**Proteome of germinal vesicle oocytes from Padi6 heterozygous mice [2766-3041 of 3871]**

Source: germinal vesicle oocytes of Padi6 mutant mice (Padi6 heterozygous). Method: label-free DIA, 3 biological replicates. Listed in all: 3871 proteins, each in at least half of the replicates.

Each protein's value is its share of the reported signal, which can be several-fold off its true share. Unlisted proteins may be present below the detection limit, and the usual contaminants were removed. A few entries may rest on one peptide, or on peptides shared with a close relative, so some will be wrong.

| Rank | Gene name | Description | Share (ppm) |
| --- | --- | --- | --- |
| 2766 | Acad9 | Complex I assembly factor ACAD9, mitochondrial | 12 |
| 2767 | Maoa | Amine oxidase [flavin-containing] A | 12 |
| 2768 | Furin | Furin | 12 |
| 2769 | Ndufb7 | NADH dehydrogenase [ubiquinone] 1 beta subcomplex subunit 7 | 12 |
| 2770 | Aurkc | Aurora kinase C | 12 |
| 2771 | Cand2 | Cullin-associated NEDD8-dissociated protein 2 | 12 |
| 2772 | Msh2 | DNA mismatch repair protein Msh2 | 12 |
| 2773 | Mrps23 | Small ribosomal subunit protein mS23 | 12 |
| 2774 | Caprin1 | Caprin-1 | 12 |
| 2775 | Arfgap2 | ADP-ribosylation factor GTPase-activating protein 2 | 12 |
| 2776 | Rhbdf2 | Inactive rhomboid protein 2 | 12 |
| 2777 | Far1 | Fatty acyl-CoA reductase 1 | 12 |
| 2778 | Amfr | E3 ubiquitin-protein ligase AMFR | 12 |
| 2779 | Mrrf | Ribosome-recycling factor, mitochondrial | 12 |
| 2780 | Mrps26 | Small ribosomal subunit protein mS26 | 12 |
| 2781 | Alpg | Alkaline phosphatase, germ cell type | 12 |
| 2782 | Coq7 | NADPH-dependent 3-demethoxyubiquinone 3-hydroxylase, mitochondrial | 12 |
| 2783 | Pex3 | Peroxisomal biogenesis factor 3 | 12 |
| 2784 | Ptpn2 | Tyrosine-protein phosphatase non-receptor type 2 | 12 |
| 2785 | Smg8 | Nonsense-mediated mRNA decay factor SMG8 | 12 |
| 2786 | Osbpl10 | Oxysterol-binding protein-related protein 10 | 12 |
| 2787 | Lsm12 | Protein LSM12 | 12 |
| 2788 | Mtfr1 | Mitochondrial fission regulator 1 | 12 |
| 2789 | Tcl1b1 | Protein TCL1B1 | 12 |
| 2790 | Pecam1 | Platelet endothelial cell adhesion molecule | 12 |
| 2791 | P3h1 | Prolyl 3-hydroxylase 1 | 12 |
| 2792 | Man2a1 | Alpha-mannosidase 2 | 12 |
| 2793 | Chd4 | Chromodomain-helicase-DNA-binding protein 4 | 12 |
| 2794 | Ptbp1 | Polypyrimidine tract-binding protein 1 | 12 |
| 2795 | Dgke | Diacylglycerol kinase epsilon | 12 |
| 2796 | Ttyh3 | Protein tweety homolog 3 | 12 |
| 2797 | Ghitm | Growth hormone-inducible transmembrane protein | 12 |
| 2798 | Adck1 | AarF domain-containing protein kinase 1 | 12 |
| 2799 | Msh6 | DNA mismatch repair protein Msh6 | 12 |
| 2800 | Mrpl13 | Large ribosomal subunit protein uL13m | 12 |
| 2801 | Mrpl9 | Large ribosomal subunit protein bL9m | 12 |
| 2802 | Hyi | Putative hydroxypyruvate isomerase | 12 |
| 2803 | Gcnt4 | Beta-1,3-galactosyl-O-glycosyl-glycoprotein beta-1,6-N-acetylglucosaminyltransferase 4 | 12 |
| 2804 | Lrrc40 | Leucine-rich repeat-containing protein 40 | 12 |
| 2805 | Abcb8 | Mitochondrial potassium channel ATP-binding subunit | 12 |
| 2806 | Slc35f6 | Solute carrier family 35 member F6 | 12 |
| 2807 | Synrg | Synergin gamma | 12 |
| 2808 | Ccdc90b | Coiled-coil domain-containing protein 90B, mitochondrial | 12 |
| 2809 | Gstp2 | Glutathione S-transferase P 2 | 12 |
| 2810 | Rras | Ras-related protein R-Ras | 12 |
| 2811 | Phykpl | 5-phosphohydroxy-L-lysine phospho-lyase | 12 |
| 2812 | Shq1 | Protein SHQ1 homolog | 12 |
| 2813 | Lman2l | VIP36-like protein | 12 |
| 2814 | Bcap29 | B-cell receptor-associated protein 29 | 12 |
| 2815 | Mycbp2 | E3 ubiquitin-protein ligase MYCBP2 | 12 |
| 2816 | Pak2 | Serine/threonine-protein kinase PAK 2 | 11 |
| 2817 | Alg2 | Alpha-1,3/1,6-mannosyltransferase ALG2 | 11 |
| 2818 | Snx1 | Sorting nexin-1 | 11 |
| 2819 | Mrpl55 | Large ribosomal subunit protein mL55 | 11 |
| 2820 | Tmem120a | Transmembrane protein 120A | 11 |
| 2821 | Flot1 | Flotillin-1 | 11 |
| 2822 | Uxs1 | UDP-glucuronic acid decarboxylase 1 | 11 |
| 2823 | Sh3bgrl2 | SH3 domain-binding glutamic acid-rich-like protein 2 | 11 |
| 2824 | Aplf | Aprataxin and PNK-like factor | 11 |
| 2825 | Ndufaf2 | NADH dehydrogenase [ubiquinone] 1 alpha subcomplex assembly factor 2 | 11 |
| 2826 | Tmem72 | Transmembrane protein 72 | 11 |
| 2827 | Gna13 | Guanine nucleotide-binding protein subunit alpha-13 | 11 |
| 2828 | Ccdc124 | Coiled-coil domain-containing protein 124 | 11 |
| 2829 | Setd3 | Actin-histidine N-methyltransferase | 11 |
| 2830 | Cdc73 | Parafibromin | 11 |
| 2831 | Cthrc1 | Collagen triple helix repeat-containing protein 1 | 11 |
| 2832 | Inppl1 | Phosphatidylinositol 3,4,5-trisphosphate 5-phosphatase 2 | 11 |
| 2833 | Spdl1 | Protein Spindly | 11 |
| 2834 | Trim36 | E3 ubiquitin-protein ligase Trim36 | 11 |
| 2835 | Minpp1 | Multiple inositol polyphosphate phosphatase 1 | 11 |
| 2836 | Unc45a | Protein unc-45 homolog A | 11 |
| 2837 | Ccdc97 | Coiled-coil domain-containing protein 97 | 11 |
| 2838 | Dpp3 | Dipeptidyl peptidase 3 | 11 |
| 2839 | Cyrib | CYFIP-related Rac1 interactor B | 11 |
| 2840 | Pura | Transcriptional activator protein Pur-alpha | 11 |
| 2841 | Got2 | Aspartate aminotransferase, mitochondrial | 11 |
| 2842 | Sall4 | Sal-like protein 4 | 11 |
| 2843 | Cc2d1a | Coiled-coil and C2 domain-containing protein 1A | 11 |
| 2844 | Mtr | Methionine synthase | 11 |
| 2845 | Ptprf | Receptor-type tyrosine-protein phosphatase F | 11 |
| 2846 | Orc5 | Origin recognition complex subunit 5 | 11 |
| 2847 | Slc25a11 | Mitochondrial 2-oxoglutarate/malate carrier protein | 11 |
| 2848 | Chp1 | Calcineurin B homologous protein 1 | 11 |
| 2849 | Top3b | DNA topoisomerase 3-beta-1 | 11 |
| 2850 | Rai14 | Ankycorbin | 11 |
| 2851 | Dnajc2 | DnaJ homolog subfamily C member 2 | 11 |
| 2852 | Agpat2 | 1-acyl-sn-glycerol-3-phosphate acyltransferase beta | 11 |
| 2853 | Serpinc1 | Antithrombin-III | 11 |
| 2854 | Vps53 | Vacuolar protein sorting-associated protein 53 homolog | 11 |
| 2855 | Dap3 | Small ribosomal subunit protein mS29 | 11 |
| 2856 | Bloc1s3 | Biogenesis of lysosome-related organelles complex 1 subunit 3 | 11 |
| 2857 | Ergic2 | Endoplasmic reticulum-Golgi intermediate compartment protein 2 | 11 |
| 2858 | Mrps21 | Small ribosomal subunit protein bS21m | 11 |
| 2859 | Rps6ka6 | Ribosomal protein S6 kinase alpha-6 | 11 |
| 2860 | Nfkbib | NF-kappa-B inhibitor beta | 11 |
| 2861 | Pip5k1c | Phosphatidylinositol 4-phosphate 5-kinase type-1 gamma | 11 |
| 2862 | Arpc1a | Actin-related protein 2/3 complex subunit 1A | 11 |
| 2863 | Smarce1 | SWI/SNF-related matrix-associated actin-dependent regulator of chromatin subfamily E member 1 | 11 |
| 2864 | Rfc1 | Replication factor C subunit 1 | 11 |
| 2865 | Parg | Poly(ADP-ribose) glycohydrolase | 11 |
| 2866 | Zcrb1 | Zinc finger CCHC-type and RNA-binding motif-containing protein 1 | 11 |
| 2867 | Akap7 | A-kinase anchor protein 7 isoform gamma | 11 |
| 2868 | Fkbp15 | FK506-binding protein 15 | 11 |
| 2869 | Spart | Spartin | 11 |
| 2870 | Prep | Prolyl endopeptidase | 11 |
| 2871 | Dmwd | Dystrophia myotonica WD repeat-containing protein | 11 |
| 2872 | Tbc1d7 | TBC1 domain family member 7 | 11 |
| 2873 | Mpi | Mannose-6-phosphate isomerase | 11 |
| 2874 | Col6a6 | Collagen alpha-6(VI) chain | 11 |
| 2875 | Prpf40a | Pre-mRNA-processing factor 40 homolog A | 11 |
| 2876 | Trappc2l | Trafficking protein particle complex subunit 2-like protein | 11 |
| 2877 | Mre11 | Double-strand break repair protein MRE11 | 11 |
| 2878 | Atxn2l | Ataxin-2-like protein | 11 |
| 2879 | Satb1 | DNA-binding protein SATB1 | 11 |
| 2880 | Lyar | Cell growth-regulating nucleolar protein | 11 |
| 2881 | Cd63 | CD63 antigen | 11 |
| 2882 | Snx6 | Sorting nexin-6 | 11 |
| 2883 | Agap3 | Arf-GAP with GTPase, ANK repeat and PH domain-containing protein 3 | 11 |
| 2884 | Ccnb2 | G2/mitotic-specific cyclin-B2 | 11 |
| 2885 | Brcc3 | Lys-63-specific deubiquitinase BRCC36 | 11 |
| 2886 | E2f5 | Transcription factor E2F5 | 11 |
| 2887 | Mia3 | Transport and Golgi organization protein 1 homolog | 11 |
| 2888 | Dmap1 | DNA methyltransferase 1-associated protein 1 | 11 |
| 2889 | Dusp7 | Dual specificity protein phosphatase 7 | 10 |
| 2890 | Dpf2 | Zinc finger protein ubi-d4 | 10 |
| 2891 | Pnpo | Pyridoxine-5'-phosphate oxidase | 10 |
| 2892 | Ogfod3 | 2-oxoglutarate and iron-dependent oxygenase domain-containing protein 3 | 10 |
| 2893 | Eif5b | Eukaryotic translation initiation factor 5B | 10 |
| 2894 | Vps4b | Vacuolar protein sorting-associated protein 4B | 10 |
| 2895 | Tyw1 | S-adenosyl-L-methionine-dependent tRNA 4-demethylwyosine synthase TYW1 | 10 |
| 2896 | Dpysl2 | Dihydropyrimidinase-related protein 2 | 10 |
| 2897 | Pstpip1 | Proline-serine-threonine phosphatase-interacting protein 1 | 10 |
| 2898 | Elapor2 | Endosome/lysosome-associated apoptosis and autophagy regulator family member 2 | 10 |
| 2899 | Pofut2 | GDP-fucose protein O-fucosyltransferase 2 | 10 |
| 2900 | Wdr11 | WD repeat-containing protein 11 | 10 |
| 2901 | Gns | N-acetylglucosamine-6-sulfatase | 10 |
| 2902 | Sbf1 | Myotubularin-related protein 5 | 10 |
| 2903 | Sh3d19 | SH3 domain-containing protein 19 | 10 |
| 2904 | Pqbp1 | Polyglutamine-binding protein 1 | 10 |
| 2905 | Lamp2 | Lysosome-associated membrane glycoprotein 2 | 10 |
| 2906 | Ddx11 | ATP-dependent DNA helicase DDX11 | 10 |
| 2907 | Bloc1s4 | Biogenesis of lysosome-related organelles complex 1 subunit 4 | 10 |
| 2908 | Hspb1 | Heat shock protein beta-1 | 10 |
| 2909 | Inpp5k | Inositol polyphosphate 5-phosphatase K | 10 |
| 2910 | Slc27a1 | Long-chain fatty acid transport protein 1 | 10 |
| 2911 | Bcar1 | Breast cancer anti-estrogen resistance protein 1 | 10 |
| 2912 | Tspyl4 | Testis-specific Y-encoded-like protein 4 | 10 |
| 2913 | Gtf2a1l | TFIIA-alpha and beta-like factor | 10 |
| 2914 | Mal2 | Protein MAL2 | 10 |
| 2915 | Braf | Serine/threonine-protein kinase B-raf | 10 |
| 2916 | Bsdc1 | BSD domain-containing protein 1 | 10 |
| 2917 | Hykk | Hydroxylysine kinase | 10 |
| 2918 | Ephx2 | Bifunctional epoxide hydrolase 2 | 10 |
| 2919 | Kifbp | KIF-binding protein | 10 |
| 2920 | Fnta | Protein farnesyltransferase/geranylgeranyltransferase type-1 subunit alpha | 10 |
| 2921 | Rabggtb | Geranylgeranyl transferase type-2 subunit beta | 10 |
| 2922 | Pofut1 | GDP-fucose protein O-fucosyltransferase 1 | 10 |
| 2923 | Cers6 | Ceramide synthase 6 | 10 |
| 2924 | Apex1 | DNA repair nuclease/redox regulator APEX1 | 10 |
| 2925 | Prpf31 | U4/U6 small nuclear ribonucleoprotein Prp31 | 10 |
| 2926 | Hint2 | Adenosine 5'-monophosphoramidase HINT2 | 10 |
| 2927 | Selenoo | Protein adenylyltransferase SelO, mitochondrial | 10 |
| 2928 | Rph3a | Rabphilin-3A | 10 |
| 2929 | Pstk | L-seryl-tRNA(Sec) kinase | 10 |
| 2930 | Stau2 | Double-stranded RNA-binding protein Staufen homolog 2 | 10 |
| 2931 | Mrpl37 | Large ribosomal subunit protein mL37 | 10 |
| 2932 | Chd1l | Chromodomain-helicase-DNA-binding protein 1-like | 10 |
| 2933 | Nudcd1 | NudC domain-containing protein 1 | 10 |
| 2934 | Rad50 | DNA repair protein RAD50 | 10 |
| 2935 | Pycr2 | Pyrroline-5-carboxylate reductase 2 | 10 |
| 2936 | Wdr53 | WD repeat-containing protein 53 | 10 |
| 2937 | Flnc | Filamin-C | 9.9 |
| 2938 | Zfp36l2 | mRNA decay activator protein ZFP36L2 | 9.9 |
| 2939 | G3bp1 | Ras GTPase-activating protein-binding protein 1 | 9.9 |
| 2940 | Rab12 | Ras-related protein Rab-12 | 9.9 |
| 2941 | Nrbf2 | Nuclear receptor-binding factor 2 | 9.9 |
| 2942 | Fkbp6 | Inactive peptidyl-prolyl cis-trans isomerase FKBP6 | 9.9 |
| 2943 | Rcan3 | Calcipressin-3 | 9.8 |
| 2944 | Haus3 | HAUS augmin-like complex subunit 3 | 9.8 |
| 2945 | Taok1 | Serine/threonine-protein kinase TAO1 | 9.8 |
| 2946 | Gins4 | DNA replication complex GINS protein SLD5 | 9.8 |
| 2947 | Ago2 | Protein argonaute-2 | 9.8 |
| 2948 | Zzef1 | Zinc finger ZZ-type and EF-hand domain-containing protein 1 | 9.8 |
| 2949 | Nup43 | Nucleoporin Nup43 | 9.8 |
| 2950 | Vcan | Versican core protein | 9.8 |
| 2951 | Kif4 | Chromosome-associated kinesin KIF4 | 9.8 |
| 2952 | Camsap1 | Calmodulin-regulated spectrin-associated protein 1 | 9.7 |
| 2953 | Trafd1 | TRAF-type zinc finger domain-containing protein 1 | 9.7 |
| 2954 | Gnpda1 | Glucosamine-6-phosphate deaminase 1 | 9.7 |
| 2955 | Hddc2 | 5'-deoxynucleotidase HDDC2 | 9.7 |
| 2956 | Mboat7 | Membrane-bound acylglycerophosphatidylinositol O-acyltransferase MBOAT7 | 9.7 |
| 2957 | Ccdc127 | Coiled-coil domain-containing protein 127 | 9.7 |
| 2958 | Sumf1 | Formylglycine-generating enzyme | 9.7 |
| 2959 | Hexd | Hexosaminidase D | 9.6 |
| 2960 | Ptpra | Receptor-type tyrosine-protein phosphatase alpha | 9.6 |
| 2961 | Ufsp2 | Ufm1-specific protease 2 | 9.6 |
| 2962 | Wdr26 | WD repeat-containing protein 26 | 9.6 |
| 2963 | Ptpn6 | Tyrosine-protein phosphatase non-receptor type 6 | 9.6 |
| 2964 | Tmem30a | Cell cycle control protein 50A | 9.5 |
| 2965 | Txnrd3 | Thioredoxin reductase 3 | 9.5 |
| 2966 | Tdrd12 | Putative ATP-dependent RNA helicase TDRD12 | 9.5 |
| 2967 | Abl2 | Tyrosine-protein kinase ABL2 | 9.5 |
| 2968 | Khdrbs1 | KH domain-containing, RNA-binding, signal transduction-associated protein 1 | 9.5 |
| 2969 | Cyp46a1 | Cholesterol 24-hydroxylase | 9.5 |
| 2970 | Crtap | Cartilage-associated protein | 9.4 |
| 2971 | Exd2 | Exonuclease 3'-5' domain-containing protein 2 | 9.4 |
| 2972 | Galt | Galactose-1-phosphate uridylyltransferase | 9.4 |
| 2973 | Rdh14 | Retinol dehydrogenase 14 | 9.4 |
| 2974 | Ptpn1 | Tyrosine-protein phosphatase non-receptor type 1 | 9.4 |
| 2975 | Hs2st1 | Heparan sulfate 2-O-sulfotransferase 1 | 9.4 |
| 2976 | Csk | Tyrosine-protein kinase CSK | 9.4 |
| 2977 | Raet1a/Raet1b | Retinoic acid early-inducible protein 1-alpha | 9.4 |
| 2978 | Osbpl9 | Oxysterol-binding protein-related protein 9 | 9.4 |
| 2979 | Dnaaf5 | Dynein axonemal assembly factor 5 | 9.3 |
| 2980 | Gas6 | Growth arrest-specific protein 6 | 9.3 |
| 2981 | Mrpl22 | Large ribosomal subunit protein uL22m | 9.3 |
| 2982 | Supt5h | Transcription elongation factor SPT5 | 9.3 |
| 2983 | Dtd2 | D-aminoacyl-tRNA deacylase 2 | 9.3 |
| 2984 | Rab11fip5 | Rab11 family-interacting protein 5 | 9.3 |
| 2985 | Abi2 | Abl interactor 2 | 9.3 |
| 2986 | Gfm2 | Ribosome-releasing factor 2, mitochondrial | 9.2 |
| 2987 | Vars1 | Valine--tRNA ligase | 9.2 |
| 2988 | Txnl4a | Thioredoxin-like protein 4A | 9.2 |
| 2989 | Col6a5 | Collagen alpha-5(VI) chain | 9.2 |
| 2990 | Zdhhc13 | Palmitoyltransferase ZDHHC13 | 9.2 |
| 2991 | Bcl2l1 | Bcl-2-like protein 1 | 9.2 |
| 2992 | Nvl | Nuclear valosin-containing protein-like | 9.2 |
| 2993 | Mtarc2 | Mitochondrial amidoxime reducing component 2 | 9.2 |
| 2994 | Med22 | Mediator of RNA polymerase II transcription subunit 22 | 9.1 |
| 2995 | Clcc1 | Chloride channel CLIC-like protein 1 | 9.1 |
| 2996 | Gpr89 | Golgi pH regulator | 9.1 |
| 2997 | Fchsd1 | F-BAR and double SH3 domains protein 1 | 9.1 |
| 2998 | Fkbp9 | Peptidyl-prolyl cis-trans isomerase FKBP9 | 9.1 |
| 2999 | Limk2 | LIM domain kinase 2 | 9.1 |
| 3000 | Slirp | SRA stem-loop-interacting RNA-binding protein, mitochondrial | 9.1 |
| 3001 | Serpine2 | Glia-derived nexin | 9.1 |
| 3002 | Cwc27 | Spliceosome-associated protein CWC27 homolog | 9.1 |
| 3003 | Mrpl18 | Large ribosomal subunit protein uL18m | 9.1 |
| 3004 | Pnkp | Bifunctional polynucleotide phosphatase/kinase | 9 |
| 3005 | Rsl24d1 | Probable ribosome biogenesis protein RLP24 | 9 |
| 3006 | Cdc5l | Cell division cycle 5-like protein | 9 |
| 3007 | S100a16 | Protein S100-A16 | 9 |
| 3008 | Eef1e1 | Eukaryotic translation elongation factor 1 epsilon-1 | 9 |
| 3009 | Lin7b | Protein lin-7 homolog B | 9 |
| 3010 | Wipf2 | WAS/WASL-interacting protein family member 2 | 9 |
| 3011 | Washc1 | WASH complex subunit 1 | 9 |
| 3012 | Limd2 | LIM domain-containing protein 2 | 9 |
| 3013 | Rogdi | Protein rogdi homolog | 8.9 |
| 3014 | Igf1r | Insulin-like growth factor 1 receptor | 8.9 |
| 3015 | Med23 | Mediator of RNA polymerase II transcription subunit 23 | 8.9 |
| 3016 | Polr2b | DNA-directed RNA polymerase II subunit RPB2 | 8.9 |
| 3017 | Cnpy3 | Protein canopy homolog 3 | 8.9 |
| 3018 | Ascc3 | Activating signal cointegrator 1 complex subunit 3 | 8.8 |
| 3019 | Smg7 | Nonsense-mediated mRNA decay factor SMG7 | 8.8 |
| 3020 | Scyl1 | N-terminal kinase-like protein | 8.8 |
| 3021 | Cfap36 | Cilia- and flagella-associated protein 36 | 8.8 |
| 3022 | Lamtor2 | Ragulator complex protein LAMTOR2 | 8.8 |
| 3023 | Fam210a | Protein FAM210A | 8.8 |
| 3024 | Tdp1 | Tyrosyl-DNA phosphodiesterase 1 | 8.8 |
| 3025 | Anapc2 | Anaphase-promoting complex subunit 2 | 8.8 |
| 3026 | Secisbp2l | Selenocysteine insertion sequence-binding protein 2-like | 8.8 |
| 3027 | Lpcat4 | Lysophospholipid acyltransferase LPCAT4 | 8.8 |
| 3028 | Esyt2 | Extended synaptotagmin-2 | 8.7 |
| 3029 | Ssu72 | RNA polymerase II subunit A C-terminal domain phosphatase SSU72 | 8.7 |
| 3030 | Fbxo45 | F-box/SPRY domain-containing protein 1 | 8.7 |
| 3031 | Stbd1 | Starch-binding domain-containing protein 1 | 8.7 |
| 3032 | Dtnbp1 | Dysbindin | 8.7 |
| 3033 | Cert1 | Ceramide transfer protein | 8.7 |
| 3034 | Ark2n | Protein ARK2N | 8.7 |
| 3035 | Crabp2 | Cellular retinoic acid-binding protein 2 | 8.7 |
| 3036 | Arfip2 | Arfaptin-2 | 8.7 |
| 3037 | Mrpl49 | Large ribosomal subunit protein mL49 | 8.7 |
| 3038 | Nf1 | Neurofibromin | 8.7 |
| 3039 | Bud31 | Protein BUD31 homolog | 8.7 |
| 3040 | Mid1 | E3 ubiquitin-protein ligase Midline-1 | 8.7 |
| 3041 | Bnc1 | Zinc finger protein basonuclin-1 | 8.6 |